Title: Proteome of intestinal crypts from Apc Min mice (1 to 290 of 4066)

Intestinal crypts were isolated from 100-day-old mice carrying one copy of the Apc Min allele. This truncating mutation in the Wnt pathway regulator Apc predisposes mice to intestinal adenomas. These animals carry a floxed Stard7 gene without Cre-mediated deletion, so they are controls for a Stard7 knockout comparison.

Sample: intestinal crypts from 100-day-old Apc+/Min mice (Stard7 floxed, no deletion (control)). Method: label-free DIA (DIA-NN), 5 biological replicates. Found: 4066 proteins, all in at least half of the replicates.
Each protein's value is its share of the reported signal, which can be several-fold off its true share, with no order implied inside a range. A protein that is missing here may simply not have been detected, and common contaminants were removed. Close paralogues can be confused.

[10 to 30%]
{"gene_name": "H3c1/H3c2", "accession": "P68433", "protein_name": "Histone H3.1"}

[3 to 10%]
{"gene": "H4c1", "protein_id": "P62806", "name": "Histone H4"}
{"gene": "Krt8", "protein_id": "P11679", "name": "Keratin, type II cytoskeletal 8"}

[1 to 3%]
{"symbol": "Actb/Actg1/Actg2/…", "accession": "P60710", "description": "Actin, cytoplasmic 1"}
{"symbol": "Agr2", "accession": "O88312", "description": "Anterior gradient protein 2 homolog"}
{"symbol": "Atp5a1", "accession": "D3Z6F5", "description": "ATP synthase subunit alpha"}
{"symbol": "H2ax", "accession": "P27661", "description": "Histone H2AX"}
{"symbol": "Hspe1", "accession": "Q64433", "description": "10 kDa heat shock protein, mitochondrial"}

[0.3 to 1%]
{"gene_name": "Atp5f1e", "accession": "P56382", "description": "ATP synthase F(1) complex subunit epsilon, mitochondrial"}
{"gene_name": "Atp5me", "accession": "Q06185", "description": "ATP synthase F(0) complex subunit e, mitochondrial"}
{"gene_name": "Atp5pd", "accession": "Q9DCX2", "description": "ATP synthase peripheral stalk subunit d, mitochondrial"}
{"gene_name": "Ckmt1", "accession": "P30275", "description": "Creatine kinase U-type, mitochondrial"}
{"gene_name": "Clca1", "accession": "Q9D7Z6", "description": "Calcium-activated chloride channel regulator 1"}
{"gene_name": "Cox5a", "accession": "P12787", "description": "Cytochrome c oxidase subunit 5A, mitochondrial"}
{"gene_name": "Cox6b1", "accession": "P56391", "description": "Cytochrome c oxidase subunit 6B1"}
{"gene_name": "Dstn", "accession": "Q9R0P5", "description": "Destrin"}
{"gene_name": "Eef1a1/Eef1a2", "accession": "P10126", "description": "Elongation factor 1-alpha 1"}
{"gene_name": "Eef2", "accession": "P58252", "description": "Elongation factor 2"}
{"gene_name": "Ethe1", "accession": "Q9DCM0", "description": "Persulfide dioxygenase ETHE1, mitochondrial"}
{"gene_name": "H1-4", "accession": "P43274", "description": "Histone H1.4"}
{"gene_name": "H1-5", "accession": "P43276", "description": "Histone H1.5"}
{"gene_name": "H2bc14/H2bc3/H2bc21/…", "accession": "P10854", "description": "Histone H2B type 1-M"}
{"gene_name": "Hspd1", "accession": "P63038", "description": "60 kDa heat shock protein, mitochondrial"}
{"gene_name": "Krt18", "accession": "P05784", "description": "Keratin, type I cytoskeletal 18"}
{"gene_name": "Krt19", "accession": "P19001", "description": "Keratin, type I cytoskeletal 19"}
{"gene_name": "Krt7", "accession": "Q9DCV7", "description": "Keratin, type II cytoskeletal 7"}
{"gene_name": "Lmna", "accession": "P48678", "description": "Prelamin-A/C"}
{"gene_name": "Pdia3", "accession": "P27773", "description": "Protein disulfide-isomerase A3"}
{"gene_name": "Rpl12", "accession": "P35979", "description": "Large ribosomal subunit protein uL11"}
{"gene_name": "Rpl13", "accession": "P47963", "description": "Large ribosomal subunit protein eL13"}
{"gene_name": "Rpl19", "accession": "P84099", "description": "Large ribosomal subunit protein eL19"}
{"gene_name": "Rpl22", "accession": "P67984", "description": "Large ribosomal subunit protein eL22"}
{"gene_name": "Rpl26", "accession": "P61255", "description": "Large ribosomal subunit protein uL24"}
{"gene_name": "Rpl27a", "accession": "P14115", "description": "Large ribosomal subunit protein uL15"}
{"gene_name": "Rpl3", "accession": "P27659", "description": "Large ribosomal subunit protein uL3"}
{"gene_name": "Rpl32", "accession": "P62911", "description": "Large ribosomal subunit protein eL32"}
{"gene_name": "Rpl4", "accession": "Q9D8E6", "description": "Large ribosomal subunit protein uL4"}
{"gene_name": "Rpl6", "accession": "P47911", "description": "Large ribosomal subunit protein eL6"}
{"gene_name": "Rps11", "accession": "P62281", "description": "Small ribosomal subunit protein uS17"}
{"gene_name": "Rps16", "accession": "P14131", "description": "Small ribosomal subunit protein uS9"}
{"gene_name": "Rps19", "accession": "Q9CZX8", "description": "Small ribosomal subunit protein eS19"}
{"gene_name": "Rps25", "accession": "P62852", "description": "Small ribosomal subunit protein eS25"}
{"gene_name": "Tkt", "accession": "P40142", "description": "Transketolase"}
{"gene_name": "Uqcrq", "accession": "Q9CQ69", "description": "Cytochrome b-c1 complex subunit 8"}

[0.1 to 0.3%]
{"gene": "Acaa2", "accession": "Q8BWT1", "protein_name": "3-ketoacyl-CoA thiolase, mitochondrial"}
{"gene": "Acat1", "accession": "Q8QZT1", "protein_name": "Acetyl-CoA acetyltransferase, mitochondrial"}
{"gene": "Aco2", "accession": "Q99KI0", "protein_name": "Aconitate hydratase, mitochondrial"}
{"gene": "Ak2", "accession": "Q9WTP6", "protein_name": "Adenylate kinase 2, mitochondrial"}
{"gene": "Aldh2", "accession": "P47738", "protein_name": "Aldehyde dehydrogenase, mitochondrial"}
{"gene": "Atp1a1", "accession": "Q8VDN2", "protein_name": "Sodium/potassium-transporting ATPase subunit alpha-1"}
{"gene": "Atp5f1b", "accession": "P56480", "protein_name": "ATP synthase F(1) complex catalytic subunit beta, mitochondrial"}
{"gene": "Atp5f1d", "accession": "Q9D3D9", "protein_name": "ATP synthase F(1) complex subunit delta, mitochondrial"}
{"gene": "Atp5mf", "accession": "P56135", "protein_name": "ATP synthase F(0) complex subunit f, mitochondrial"}
{"gene": "Atp5po", "accession": "Q9DB20", "protein_name": "ATP synthase peripheral stalk subunit OSCP, mitochondrial"}
{"gene": "Calr", "accession": "P14211", "protein_name": "Calreticulin"}
{"gene": "Cbr1", "accession": "P48758", "protein_name": "Carbonyl reductase [NADPH] 1"}
{"gene": "Cct3", "accession": "P80318", "protein_name": "T-complex protein 1 subunit gamma"}
{"gene": "Chdh", "accession": "Q8BJ64", "protein_name": "Choline dehydrogenase, mitochondrial"}
{"gene": "Copa", "accession": "Q8CIE6", "protein_name": "Coatomer subunit alpha"}
{"gene": "Cox4i1", "accession": "P19783", "protein_name": "Cytochrome c oxidase subunit 4 isoform 1, mitochondrial"}
{"gene": "Cox6c", "accession": "Q9CPQ1", "protein_name": "Cytochrome c oxidase subunit 6C"}
{"gene": "Cycs", "accession": "P62897", "protein_name": "Cytochrome c, somatic"}
{"gene": "Dld", "accession": "O08749", "protein_name": "Dihydrolipoyl dehydrogenase, mitochondrial"}
{"gene": "Dsp", "accession": "E9Q557", "protein_name": "Desmoplakin"}
{"gene": "Eci1", "accession": "P42125", "protein_name": "Enoyl-CoA delta isomerase 1, mitochondrial"}
{"gene": "Eef1b", "accession": "O70251", "protein_name": "Elongation factor 1-beta"}
{"gene": "Eef1d", "accession": "P57776", "protein_name": "Elongation factor 1-delta"}
{"gene": "Eno1", "accession": "P17182", "protein_name": "Alpha-enolase"}
{"gene": "Etfb", "accession": "Q9DCW4", "protein_name": "Electron transfer flavoprotein subunit beta"}
{"gene": "Ezr", "accession": "P26040", "protein_name": "Ezrin"}
{"gene": "Fam3d", "accession": "P97805", "protein_name": "Protein FAM3D"}
{"gene": "Fcgbp", "accession": "E9Q0B5", "protein_name": "Fc fragment of IgG-binding protein"}
{"gene": "Flna", "accession": "Q8BTM8", "protein_name": "Filamin-A"}
{"gene": "Flnb", "accession": "Q80X90", "protein_name": "Filamin-B"}
{"gene": "Gapdh", "accession": "P16858", "protein_name": "Glyceraldehyde-3-phosphate dehydrogenase"}
{"gene": "Gmds", "accession": "Q8K0C9", "protein_name": "GDP-mannose 4,6 dehydratase"}
{"gene": "Golm1", "accession": "Q91XA2", "protein_name": "Golgi membrane protein 1"}
{"gene": "Gpx2", "accession": "Q9JHC0", "protein_name": "Glutathione peroxidase 2"}
{"gene": "Gstm1", "accession": "P10649", "protein_name": "Glutathione S-transferase Mu 1"}
{"gene": "Gsto1", "accession": "O09131", "protein_name": "Glutathione S-transferase omega-1"}
{"gene": "H1-0", "accession": "P10922", "protein_name": "Histone H1.0"}
{"gene": "H1-1", "accession": "P43275", "protein_name": "Histone H1.1"}
{"gene": "H1-2", "accession": "P15864", "protein_name": "Histone H1.2"}
{"gene": "H2-K1", "accession": "P01901", "protein_name": "H-2 class I histocompatibility antigen, K-B alpha chain"}
{"gene": "H2az1/H2az2", "accession": "P0C0S6", "protein_name": "Histone H2A.Z"}
{"gene": "H2bc3/Hist1h2bp", "accession": "Q64475", "protein_name": "Histone H2B type 1-B"}
{"gene": "Hbb-bs", "accession": "A8DUK4", "protein_name": "Beta-globin"}
{"gene": "Hdlbp", "accession": "Q8VDJ3", "protein_name": "Vigilin"}
{"gene": "Hnrnpa2b1", "accession": "O88569", "protein_name": "Heterogeneous nuclear ribonucleoproteins A2/B1"}
{"gene": "Hnrnpu", "accession": "Q8VEK3", "protein_name": "Heterogeneous nuclear ribonucleoprotein U"}
{"gene": "Hspa5", "accession": "P20029", "protein_name": "Endoplasmic reticulum chaperone BiP"}
{"gene": "Hspa9", "accession": "P38647", "protein_name": "Stress-70 protein, mitochondrial"}
{"gene": "Jchain", "accession": "P01592", "protein_name": "Immunoglobulin J chain"}
{"gene": "Jup", "accession": "Q02257", "protein_name": "Junction plakoglobin"}
{"gene": "Lmnb2", "accession": "P21619", "protein_name": "Lamin-B2"}
{"gene": "Lrrc47", "accession": "Q505F5", "protein_name": "Leucine-rich repeat-containing protein 47"}
{"gene": "Mif", "accession": "P34884", "protein_name": "Macrophage migration inhibitory factor"}
{"gene": "Mtatp8", "accession": "P03930", "protein_name": "ATP synthase F(0) complex subunit 8"}
{"gene": "Muc2", "accession": "Q80Z19", "protein_name": "Mucin-2"}
{"gene": "Mvp", "accession": "Q9EQK5", "protein_name": "Major vault protein"}
{"gene": "Myh9", "accession": "Q8VDD5", "protein_name": "Myosin-9"}
{"gene": "Myl12b", "accession": "Q3THE2", "protein_name": "Myosin regulatory light chain 12B"}
{"gene": "Myl6", "accession": "Q60605", "protein_name": "Myosin light polypeptide 6"}
{"gene": "Mylk", "accession": "Q6PDN3", "protein_name": "Myosin light chain kinase, smooth muscle"}
{"gene": "Ncl", "accession": "P09405", "protein_name": "Nucleolin"}
{"gene": "Ndufa2", "accession": "Q9CQ75", "protein_name": "NADH dehydrogenase [ubiquinone] 1 alpha subcomplex subunit 2"}
{"gene": "Ndufa5", "accession": "Q9CPP6", "protein_name": "NADH dehydrogenase [ubiquinone] 1 alpha subcomplex subunit 5"}
{"gene": "Ndufa7", "accession": "Q9Z1P6", "protein_name": "NADH dehydrogenase [ubiquinone] 1 alpha subcomplex subunit 7"}
{"gene": "Ndufs5", "accession": "Q99LY9", "protein_name": "NADH dehydrogenase [ubiquinone] iron-sulfur protein 5"}
{"gene": "P4hb", "accession": "P09103", "protein_name": "Protein disulfide-isomerase"}
{"gene": "Papss2", "accession": "O88428", "protein_name": "Bifunctional 3'-phosphoadenosine 5'-phosphosulfate synthase 2"}
{"gene": "Park7", "accession": "Q99LX0", "protein_name": "Parkinson disease protein 7 homolog"}
{"gene": "Pfn1", "accession": "P62962", "protein_name": "Profilin-1"}
{"gene": "Pgls", "accession": "Q9CQ60", "protein_name": "6-phosphogluconolactonase"}
{"gene": "Phb1", "accession": "P67778", "protein_name": "Prohibitin 1"}
{"gene": "Ppia", "accession": "P17742", "protein_name": "Peptidyl-prolyl cis-trans isomerase A"}
{"gene": "Prdx1", "accession": "P35700", "protein_name": "Peroxiredoxin-1"}
{"gene": "Prdx5", "accession": "P99029", "protein_name": "Peroxiredoxin-5, mitochondrial"}
{"gene": "Prkcsh", "accession": "O08795", "protein_name": "Glucosidase 2 subunit beta"}
{"gene": "Rpl10", "accession": "Q6ZWV3", "protein_name": "Large ribosomal subunit protein uL16"}
{"gene": "Rpl11", "accession": "Q9CXW4", "protein_name": "Large ribosomal subunit protein uL5"}
{"gene": "Rpl13a", "accession": "P19253", "protein_name": "Large ribosomal subunit protein uL13"}
{"gene": "Rpl14", "accession": "Q9CR57", "protein_name": "Large ribosomal subunit protein eL14"}
{"gene": "Rpl15", "accession": "Q9CZM2", "protein_name": "Large ribosomal subunit protein eL15"}
{"gene": "Rpl18", "accession": "P35980", "protein_name": "Large ribosomal subunit protein eL18"}
{"gene": "Rpl23", "accession": "P62830", "protein_name": "Large ribosomal subunit protein uL14"}
{"gene": "Rpl23a", "accession": "P62751", "protein_name": "Large ribosomal subunit protein uL23"}
{"gene": "Rpl24", "accession": "Q8BP67", "protein_name": "Large ribosomal subunit protein eL24"}
{"gene": "Rpl28", "accession": "P41105", "protein_name": "Large ribosomal subunit protein eL28"}
{"gene": "Rpl29", "accession": "P47915", "protein_name": "Large ribosomal subunit protein eL29"}
{"gene": "Rpl31", "accession": "P62900", "protein_name": "Large ribosomal subunit protein eL31"}
{"gene": "Rpl35a", "accession": "O55142", "protein_name": "Large ribosomal subunit protein eL33"}
{"gene": "Rpl37a", "accession": "P61514", "protein_name": "Large ribosomal subunit protein eL43"}
{"gene": "Rpl7", "accession": "P14148", "protein_name": "Large ribosomal subunit protein uL30"}
{"gene": "Rpl7a", "accession": "P12970", "protein_name": "Large ribosomal subunit protein eL8"}
{"gene": "Rpl8", "accession": "P62918", "protein_name": "Large ribosomal subunit protein uL2"}
{"gene": "Rplp0", "accession": "P14869", "protein_name": "Large ribosomal subunit protein uL10"}
{"gene": "Rpn1", "accession": "Q91YQ5", "protein_name": "Dolichyl-diphosphooligosaccharide--protein glycosyltransferase subunit 1"}
{"gene": "Rps12", "accession": "P63323", "protein_name": "Small ribosomal subunit protein eS12"}
{"gene": "Rps13", "accession": "P62301", "protein_name": "Small ribosomal subunit protein uS15"}
{"gene": "Rps14", "accession": "P62264", "protein_name": "Small ribosomal subunit protein uS11"}
{"gene": "Rps17", "accession": "P63276", "protein_name": "Small ribosomal subunit protein eS17"}
{"gene": "Rps18-ps5", "accession": "A0A1Y7VKY1", "protein_name": "40S ribosomal protein S18"}
{"gene": "Rps20", "accession": "P60867", "protein_name": "Small ribosomal subunit protein uS10"}
{"gene": "Rps23", "accession": "P62267", "protein_name": "Small ribosomal subunit protein uS12"}
{"gene": "Rps3a", "accession": "P97351", "protein_name": "Small ribosomal subunit protein eS1"}
{"gene": "Rps6", "accession": "P62754", "protein_name": "Small ribosomal subunit protein eS6"}
{"gene": "Rps8", "accession": "P62242", "protein_name": "Small ribosomal subunit protein eS8"}
{"gene": "Scp2", "accession": "P32020", "protein_name": "Sterol carrier protein 2"}
{"gene": "Sdhb", "accession": "Q9CQA3", "protein_name": "Succinate dehydrogenase [ubiquinone] iron-sulfur subunit, mitochondrial"}
{"gene": "Selenbp1", "accession": "P17563", "protein_name": "Methanethiol oxidase"}
{"gene": "Sfpq", "accession": "Q8VIJ6", "protein_name": "Splicing factor, proline- and glutamine-rich"}
{"gene": "Slc25a4/Slc25a5", "accession": "P48962", "protein_name": "ADP/ATP translocase 1"}
{"gene": "Snrpb/Snrpn", "accession": "P27048", "protein_name": "Small nuclear ribonucleoprotein-associated protein B"}
{"gene": "Sod1", "accession": "P08228", "protein_name": "Superoxide dismutase [Cu-Zn]"}
{"gene": "Spink1", "accession": "P09036", "protein_name": "Serine protease inhibitor Kazal-type 1"}
{"gene": "Srsf3", "accession": "P84104", "protein_name": "Serine/arginine-rich splicing factor 3"}
{"gene": "Syncrip", "accession": "Q7TMK9", "protein_name": "Heterogeneous nuclear ribonucleoprotein Q"}
{"gene": "Tpi1", "accession": "P17751", "protein_name": "Triosephosphate isomerase"}
{"gene": "Tstd1", "accession": "E9PY03", "protein_name": "Thiosulfate sulfurtransferase (rhodanese)-like domain-containing 1"}
{"gene": "Uqcrb", "accession": "Q9D855", "protein_name": "Cytochrome b-c1 complex subunit 7"}
{"gene": "Uqcrc1", "accession": "Q9CZ13", "protein_name": "Cytochrome b-c1 complex subunit 1, mitochondrial"}
{"gene": "Uqcrfs1", "accession": "Q9CR68", "protein_name": "Cytochrome b-c1 complex subunit Rieske, mitochondrial"}
{"gene": "Vasp", "accession": "P70460", "protein_name": "Vasodilator-stimulated phosphoprotein"}
{"gene": "Vcl", "accession": "Q64727", "protein_name": "Vinculin"}
{"gene": "Vdac1", "accession": "Q60932", "protein_name": "Non-selective voltage-gated ion channel VDAC1"}
{"gene": "Vim", "accession": "P20152", "protein_name": "Vimentin"}

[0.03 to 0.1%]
{"gene_name": "Alyref", "protein_id": "O08583", "description": "THO complex subunit 4"}
{"gene_name": "Anxa2", "protein_id": "P07356", "description": "Annexin A2"}
{"gene_name": "Apoa1", "protein_id": "Q00623", "description": "Apolipoprotein A-I"}
{"gene_name": "Arpc1b", "protein_id": "Q9WV32", "description": "Actin-related protein 2/3 complex subunit 1B"}
{"gene_name": "Arpc5", "protein_id": "Q9CPW4", "description": "Actin-related protein 2/3 complex subunit 5"}
{"gene_name": "Atp5c1", "protein_id": "Q8C2Q8", "description": "ATP synthase subunit gamma"}
{"gene_name": "B2m", "protein_id": "P01887", "description": "Beta-2-microglobulin"}
{"gene_name": "Ca1", "protein_id": "P13634", "description": "Carbonic anhydrase 1"}
{"gene_name": "Calm3", "protein_id": "P0DP28", "description": "Calmodulin-3"}
{"gene_name": "Calml4", "protein_id": "Q91WQ9", "description": "Calmodulin-like protein 4"}
{"gene_name": "Cbs", "protein_id": "Q91WT9", "description": "Cystathionine beta-synthase"}
{"gene_name": "Cd2ap", "protein_id": "Q9JLQ0", "description": "CD2-associated protein"}
{"gene_name": "Cdh17", "protein_id": "Q9R100", "description": "Cadherin-17"}
{"gene_name": "Cfl1", "protein_id": "P18760", "description": "Cofilin-1"}
{"gene_name": "Chchd3", "protein_id": "Q9CRB9", "description": "MICOS complex subunit Mic19"}
{"gene_name": "Clps", "protein_id": "Q9CQC2", "description": "Colipase"}
{"gene_name": "Cmpk1", "protein_id": "Q9DBP5", "description": "UMP-CMP kinase"}
{"gene_name": "Cox6a1", "protein_id": "P43024", "description": "Cytochrome c oxidase subunit 6A1, mitochondrial"}
{"gene_name": "Csrp1", "protein_id": "P97315", "description": "Cysteine and glycine-rich protein 1"}
{"gene_name": "Dctn2", "protein_id": "Q99KJ8", "description": "Dynactin subunit 2"}
{"gene_name": "Ddah1", "protein_id": "Q9CWS0", "description": "N(G),N(G)-dimethylarginine dimethylaminohydrolase 1"}
{"gene_name": "Ddx5", "protein_id": "Q61656", "description": "Probable ATP-dependent RNA helicase DDX5"}
{"gene_name": "Dlat", "protein_id": "Q8BMF4", "description": "Dihydrolipoyllysine-residue acetyltransferase component of pyruvate dehydrogenase complex, mitochondrial"}
{"gene_name": "Dsg2", "protein_id": "O55111", "description": "Desmoglein-2"}
{"gene_name": "Dynlrb1", "protein_id": "P62627", "description": "Dynein light chain roadblock-type 1"}
{"gene_name": "Efhd2", "protein_id": "Q9D8Y0", "description": "EF-hand domain-containing protein D2"}
{"gene_name": "Eif4a1", "protein_id": "P60843", "description": "Eukaryotic initiation factor 4A-I"}
{"gene_name": "Eif4b", "protein_id": "Q8BGD9", "description": "Eukaryotic translation initiation factor 4B"}
{"gene_name": "Eif5a", "protein_id": "P63242", "description": "Eukaryotic translation initiation factor 5A-1"}
{"gene_name": "Endog", "protein_id": "O08600", "description": "Endonuclease G, mitochondrial"}
{"gene_name": "Fau", "protein_id": "P62862", "description": "Ubiquitin-like FUBI-ribosomal protein eS30 fusion protein"}
{"gene_name": "Fbln1", "protein_id": "Q08879", "description": "Fibulin-1"}
{"gene_name": "Gatd3", "protein_id": "Q9D172", "description": "Glutamine amidotransferase-like class 1 domain-containing protein 3, mitochondrial"}
{"gene_name": "Gfus", "protein_id": "P23591", "description": "GDP-L-fucose synthase"}
{"gene_name": "Glrx", "protein_id": "Q9QUH0", "description": "Glutaredoxin-1"}
{"gene_name": "Gpx1", "protein_id": "P11352", "description": "Glutathione peroxidase 1"}
{"gene_name": "Gsn", "protein_id": "P13020", "description": "Gelsolin"}
{"gene_name": "Gstp1", "protein_id": "P19157", "description": "Glutathione S-transferase P 1"}
{"gene_name": "H2ac1", "protein_id": "Q8CGP4", "description": "Histone H2A"}
{"gene_name": "Hint1", "protein_id": "P70349", "description": "Adenosine 5'-monophosphoramidase HINT1"}
{"gene_name": "Hint2", "protein_id": "Q9D0S9", "description": "Adenosine 5'-monophosphoramidase HINT2"}
{"gene_name": "Hmgb1", "protein_id": "P63158", "description": "High mobility group protein B1"}
{"gene_name": "Hnrnpa1", "protein_id": "P49312", "description": "Heterogeneous nuclear ribonucleoprotein A1"}
{"gene_name": "Hnrnpf", "protein_id": "Q9Z2X1", "description": "Heterogeneous nuclear ribonucleoprotein F"}
{"gene_name": "Hnrnpm", "protein_id": "Q9D0E1", "description": "Heterogeneous nuclear ribonucleoprotein M"}
{"gene_name": "Hsp90ab1", "protein_id": "P11499", "description": "Heat shock protein HSP 90-beta"}
{"gene_name": "Hsp90b1", "protein_id": "P08113", "description": "Endoplasmin"}
{"gene_name": "Hspa2/Hspa8", "protein_id": "P17156", "description": "Heat shock-related 70 kDa protein 2"}
{"gene_name": "Itga6", "protein_id": "Q61739", "description": "Integrin alpha-6"}
{"gene_name": "Khsrp", "protein_id": "Q3U0V1", "description": "Far upstream element-binding protein 2"}
{"gene_name": "Krt20", "protein_id": "Q9D312", "description": "Keratin, type I cytoskeletal 20"}
{"gene_name": "Lgals3", "protein_id": "P16110", "description": "Galectin-3"}
{"gene_name": "Lima1", "protein_id": "Q9ERG0", "description": "LIM domain and actin-binding protein 1"}
{"gene_name": "Lmnb1", "protein_id": "P14733", "description": "Lamin-B1"}
{"gene_name": "Lyrm4", "protein_id": "Q8K215", "description": "LYR motif-containing protein 4"}
{"gene_name": "Macroh2a1", "protein_id": "Q9QZQ8", "description": "Core histone macro-H2A.1"}
{"gene_name": "Mapk3", "protein_id": "Q63844", "description": "Mitogen-activated protein kinase 3"}
{"gene_name": "Mdh1", "protein_id": "P14152", "description": "Malate dehydrogenase, cytoplasmic"}
{"gene_name": "Mdh2", "protein_id": "P08249", "description": "Malate dehydrogenase, mitochondrial"}
{"gene_name": "Misp", "protein_id": "Q9D279", "description": "Mitotic interactor and substrate of PLK1"}
{"gene_name": "Mrpl43", "protein_id": "Q99N89", "description": "Large ribosomal subunit protein mL43"}
{"gene_name": "Mtarc2", "protein_id": "Q922Q1", "description": "Mitochondrial amidoxime reducing component 2"}
{"gene_name": "Myh11", "protein_id": "O08638", "description": "Myosin-11"}
{"gene_name": "Myh14", "protein_id": "Q6URW6", "description": "Myosin-14"}
{"gene_name": "Naca", "protein_id": "P70670", "description": "Nascent polypeptide-associated complex subunit alpha, muscle-specific form"}
{"gene_name": "Npm1", "protein_id": "Q61937", "description": "Nucleophosmin"}
{"gene_name": "Pa2g4", "protein_id": "P50580", "description": "Proliferation-associated protein 2G4"}
{"gene_name": "Pabpc1", "protein_id": "P29341", "description": "Polyadenylate-binding protein 1"}
{"gene_name": "Pdlim7", "protein_id": "Q3TJD7", "description": "PDZ and LIM domain protein 7"}
{"gene_name": "Pdxdc1", "protein_id": "Q99K01", "description": "Pyridoxal-dependent decarboxylase domain-containing protein 1"}
{"gene_name": "Pfkl", "protein_id": "P12382", "description": "ATP-dependent 6-phosphofructokinase, liver type"}
{"gene_name": "Pkm", "protein_id": "P52480", "description": "Pyruvate kinase PKM"}
{"gene_name": "Pkp2", "protein_id": "Q9CQ73", "description": "Plakophilin-2"}
{"gene_name": "Plec", "protein_id": "Q9QXS1", "description": "Plectin"}
{"gene_name": "Pls1", "protein_id": "Q3V0K9", "description": "Plastin-1"}
{"gene_name": "Ppa1", "protein_id": "Q9D819", "description": "Inorganic pyrophosphatase"}
{"gene_name": "Ppif", "protein_id": "Q99KR7", "description": "Peptidyl-prolyl cis-trans isomerase F, mitochondrial"}
{"gene_name": "Ptbp1", "protein_id": "P17225", "description": "Polypyrimidine tract-binding protein 1"}
{"gene_name": "Raly", "protein_id": "Q64012", "description": "RNA-binding protein Raly"}
{"gene_name": "Ran", "protein_id": "P62827", "description": "GTP-binding nuclear protein Ran"}
{"gene_name": "Reg4", "protein_id": "Q9D8G5", "description": "Regenerating islet-derived protein 4"}
{"gene_name": "Retnlb", "protein_id": "Q99P86", "description": "Resistin-like beta"}
{"gene_name": "Rpl17", "protein_id": "Q9CPR4", "description": "Large ribosomal subunit protein uL22"}
{"gene_name": "Rpl18a", "protein_id": "P62717", "description": "Large ribosomal subunit protein eL20"}
{"gene_name": "Rpl30", "protein_id": "P62889", "description": "Large ribosomal subunit protein eL30"}
{"gene_name": "Rpl34", "protein_id": "Q9D1R9", "description": "Large ribosomal subunit protein eL34"}
{"gene_name": "Rpl36", "protein_id": "P47964", "description": "Large ribosomal subunit protein eL36"}
{"gene_name": "Rpl36a", "protein_id": "P83882", "description": "Large ribosomal subunit protein eL42"}
{"gene_name": "Rps18", "protein_id": "P62270", "description": "Small ribosomal subunit protein uS13"}
{"gene_name": "Rps2", "protein_id": "P25444", "description": "Small ribosomal subunit protein uS5"}
{"gene_name": "Rps21", "protein_id": "Q9CQR2", "description": "Small ribosomal subunit protein eS21"}
{"gene_name": "Rps29", "protein_id": "P62274", "description": "Small ribosomal subunit protein uS14"}
{"gene_name": "Rps4x", "protein_id": "P62702", "description": "Small ribosomal subunit protein eS4"}
{"gene_name": "Rps9", "protein_id": "Q6ZWN5", "description": "Small ribosomal subunit protein uS4"}
{"gene_name": "Rrbp1", "protein_id": "Q99PL5", "description": "Ribosome-binding protein 1"}
{"gene_name": "Scin", "protein_id": "Q60604", "description": "Scinderin"}
{"gene_name": "Sec31a", "protein_id": "Q3UPL0", "description": "Protein transport protein Sec31A"}
{"gene_name": "Sf3a1", "protein_id": "Q8K4Z5", "description": "Splicing factor 3A subunit 1"}
{"gene_name": "Sfn", "protein_id": "O70456", "description": "14-3-3 protein sigma"}
{"gene_name": "Slc25a5", "protein_id": "P51881", "description": "ADP/ATP translocase 2"}
{"gene_name": "Slirp", "protein_id": "Q9D8T7", "description": "SRA stem-loop-interacting RNA-binding protein, mitochondrial"}
{"gene_name": "Snd1", "protein_id": "Q78PY7", "description": "Staphylococcal nuclease domain-containing protein 1"}
{"gene_name": "Sptan1", "protein_id": "P16546", "description": "Spectrin alpha chain, non-erythrocytic 1"}
{"gene_name": "Sptbn1", "protein_id": "Q62261", "description": "Spectrin beta chain, non-erythrocytic 1"}
{"gene_name": "Srsf2", "protein_id": "Q62093", "description": "Serine/arginine-rich splicing factor 2"}
{"gene_name": "Ssbp1", "protein_id": "Q9CYR0", "description": "Single-stranded DNA-binding protein, mitochondrial"}
{"gene_name": "St13", "protein_id": "Q99L47", "description": "Hsc70-interacting protein"}
{"gene_name": "Sumo1", "protein_id": "P63166", "description": "Small ubiquitin-related modifier 1"}
{"gene_name": "Tagln", "protein_id": "P37804", "description": "Transgelin"}
{"gene_name": "Taldo1", "protein_id": "Q93092", "description": "Transaldolase"}
{"gene_name": "Tapbp", "protein_id": "Q9R233", "description": "Tapasin"}
{"gene_name": "Tbca", "protein_id": "P48428", "description": "Tubulin-specific chaperone A"}
{"gene_name": "Timm9", "protein_id": "Q9WV98", "description": "Mitochondrial import inner membrane translocase subunit Tim9"}
{"gene_name": "Tln1", "protein_id": "P26039", "description": "Talin-1"}
{"gene_name": "Tpm3", "protein_id": "P21107", "description": "Tropomyosin alpha-3 chain"}
{"gene_name": "Trim28", "protein_id": "Q62318", "description": "Transcription intermediary factor 1-beta"}
{"gene_name": "Tubb4b/Tubb4a", "protein_id": "P68372", "description": "Tubulin beta-4B chain"}
{"gene_name": "Txn", "protein_id": "P10639", "description": "Thioredoxin"}
{"gene_name": "Txndc12", "protein_id": "Q9CQU0", "description": "Thioredoxin domain-containing protein 12"}
{"gene_name": "Ugdh", "protein_id": "O70475", "description": "UDP-glucose 6-dehydrogenase"}
{"gene_name": "Uqcrh", "protein_id": "P99028", "description": "Cytochrome b-c1 complex subunit 6, mitochondrial"}
{"gene_name": "Wars1", "protein_id": "P32921", "description": "Tryptophan--tRNA ligase, cytoplasmic"}
{"gene_name": "Ybx1/Ybx3", "protein_id": "P62960", "description": "Y-box-binding protein 1"}

Histones, ribosomal proteins and mitochondrial respiratory chain subunits dominate the list, alongside the epithelial keratins Krt8, Krt19 and Krt18. The goblet-cell proteins Agr2 and Clca1 are prominent, as expected for secretory intestinal epithelium.